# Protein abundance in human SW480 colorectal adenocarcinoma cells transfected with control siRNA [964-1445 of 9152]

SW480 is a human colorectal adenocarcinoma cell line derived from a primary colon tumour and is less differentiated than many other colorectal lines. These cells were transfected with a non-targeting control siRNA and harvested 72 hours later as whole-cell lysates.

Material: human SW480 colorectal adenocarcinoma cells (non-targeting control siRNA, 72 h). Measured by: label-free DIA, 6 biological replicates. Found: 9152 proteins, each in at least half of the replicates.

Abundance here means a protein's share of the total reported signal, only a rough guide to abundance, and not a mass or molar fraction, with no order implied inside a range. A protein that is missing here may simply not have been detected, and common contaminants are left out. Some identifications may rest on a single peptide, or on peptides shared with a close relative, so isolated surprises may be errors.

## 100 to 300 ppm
AARS1; AASDHPPT; ABCF2; ABHD14B; ACAD9; ACOT1; ACSL3; ACSL4; ACTR1A; ACTR2; ACYP1; ADAR; ADK; ADRM1; ADSL; ADSS2; AFG3L2; AIFM1; AK2; AK4; AKAP12; AKAP17A; AKR1A1.
ALDH18A1; ALDH1A3; ALDH1B1; ANXA4; ANXA7; AP1G1; AP1M1; AP2M1; AP2S1; ARHGAP1; ARL1; ARL2; ARL6IP5; ARPC3; ARPC5; ASS1; ATL3; ATP1B1; ATP5F1D; ATP5ME; ATP5MF; ATP6V1G1; ATXN2L.
BACH1; BAZ1B; BCAT2; BCL2L1; BID; BLMH; BLVRB; BUD31; BYSL; CAPZA2; CARHSP1; CARS1; CASP3; CAST; CD151; CD2AP; CD59; CDC5L; CDV3; CHLSN; CHORDC1; CKAP5; CLIC4.
CLINT1; CLTB; CLUH; CMPK1; CNDP2; CNPY2; CNTNAP5; CNTROB; COPE; COPG1; COPG2; COPZ1; COX6B1; COX6C; CPNE3; CPOX; CPSF3; CPT1A; CRIP1; CRK; CSDE1; CSNK2A1; CSNK2B.
CSTF2; CTNNA1; CTNNBL1; CTNND1; CTPS2; CTTN; CUL4A; CUL4B; CYFIP1; DAD1; DAP3; DARS2; DAZAP1; DBNL; DCLK1; DCPS; DCTN2; DCUN1D5; DCXR; DDX1; DDX18; DDX23; DDX27.
DDX42; DDX46; DGKE; DHX15; DIAPH1; DIP2B; DKC1; DNAAF5; DNAJA2; DNAJB11; DNAJC8; DNAJC9; DNMT1; DNPH1; DOCK9; DPP3; DPY30; DRG1; DTYMK; DYNLL1; DYNLL2; ECHS1; EDC4.
EHD3; EHD4; EIF1AX; EIF1B; EIF2A; EIF2AK2; EIF2S2; EIF3L; EIF4E; EIF4G3; ELAC2; ELOC; ELP3; ENO3; EPB41L2; FAF2; FAM162A; FAM98B; FDXR; FH; FKBP11; FXR1; GALE.
GALK1; GAPVD1; GARS1; GCDH; GCLM; GCN1; GDI1; GET3; GET4; GFPT2; GGCT; GGH; GHITM; GLB1; GNB1; GNPNAT1; GPRIN1; GPX1; GPX4; GRB2; GSN; GSPT1; GSTK1.
GTF3C4; HACD3; HCFC1; HDGFL2; HDLBP; HEATR1; HEXB; HIBADH; HINT2; HLA-C; HP1BP3; HPCAL1; HSD17B4; HSP90AB4P; HSPA4L; HSPBP1; HTATIP2; IARS2; IDH2; IDH3B; IDI1; IFITM3; IGBP1.
ILK; IMP3; IPO4; IQGAP2; ISG15; ITGB5; KARS1; KIF1A; KIF2C; KIF3B; KPNA6; LAD1; LANCL1; LARP1; LCP1; LIN7C; LNPEP; LOC102724159; LONP1; LRRC47; LRWD1; LSM2; LSM6.
LSS; MAD2L1; MAGED2; MAN2C1; MANF; MAOA; MAP1B; MAPK1; MARS1; MAT2B; MCAM; MGST2; MINPP1; MPDU1; MRI1; MRPL12; MRPL19; MRPL45; MRPS17; MRPS23; MRTO4; MSH2; MSH6.
MTA2; MTCH2; MTCL2; MTHFD1L; MTPN; MTREX; MYDGF; MYO1D; NAA10; NAA25; NAE1; NAXE; NCAPH; NCBP2; NCEH1; NDUFA10; NDUFA13; NDUFA4; NDUFA5; NDUFA8; NDUFA9; NDUFAF2; NDUFB10.
NDUFB11; NDUFS1; NDUFS8; NDUFV2; NFS1; NGFR; NIBAN2; NMT1; NMT2; NOP56; NOSIP; NRDC; NSD2; NSUN2; NT5C2; NT5E; NTMT1; NUMA1; NUP107; NUP50; OSBPL3; OXR1; PACSIN2.
PARD6B; PBDC1; PCBD1; PDCD6; PDLIM1; PEA15; PES1; PFAS; PFDN5; PFKL; PFKP; PGM1; PGM2L1; PGM3; PHF6; PITPNA; PITPNB; PLEK2; PLIN3; PLPBP; PLS1; PLS3; PMF1.
PMPCA; PNN; POLA1; POLDIP2; PPFIBP2; PPID; PPP1CB; PPP1CC; PPP2R2A; PPP5C; PRKRA; PRPF40A; PRPS1; PSMB4; PSMD5; PSMF1; PSMG1; PSMG2; PSPC1; PTBP2; PTRHD1; PYCR1; PYGL.
RAB10; RAB11B; RAB14; RAB2A; RAB3B; RAB5C; RAB6A; RABL3; RAE1; RALA; RAVER1; RBBP4; RBM42; RBM4B; RBM8A; RBMS2; RDH11; REEP5; REXO2; RFC2; RFC4; RFC5; RNPS1.
ROCK2; RPA3; RPAP3; RRM1; RRM2; RRP9; RTRAF; SAE1; SAP18; SAR1A; SBDS; SDHB; SEC23A; SEC61B; SERPINB9; SH3BGRL3; SH3KBP1; SIX5; SLC16A3; SLC25A13; SLC7A5; SMARCC1; SMC1A.
SMC4; SMS; SNRPB2; SNRPF; SNRPGP15; SNW1; SNX1; SNX3; SON; SORD; SPCS2; SPCS3; SRP14; SRPRA; SRSF10; SRSF9; STAT1; STIM1; STRAP; STT3A; STT3B; SUCLA2; SUCLG1.
SULT1B1; SURF4; SYNGR2; TACSTD2; TAGLN; TARDBP; TAX1BP3; TBCB; TBRG4; TCEA1; TCERG1; TFAM; THYN1; TIA1; TIAL1; TIGAR; TIMM44; TIMM9; TJP1; TM9SF3; TM9SF4; TMA7B/TMA7; TMED10.
TMED9; TMEM258; TMEM33; TMEM43; TMEM97; TMOD3; TMSB4X; TNKS1BP1; TNPO1; TOMM20; TOMM22; TP53; TPP2; TPR; TRA2B; TRIP13; TRMT112; TSN; TTC1; TWF1; TXNL1; U2AF1; UBA6.
UBE2Z; UBQLN2; UBQLN4; UBR4; UCHL3; UFM1; UGGT1; UPF1; USO1; USP10; USP22; USP39; UTP14A; VAPB; VEZT; VKORC1L1; VPS4B; VSNL1; XPO7; YARS1; YKT6; ZNF207.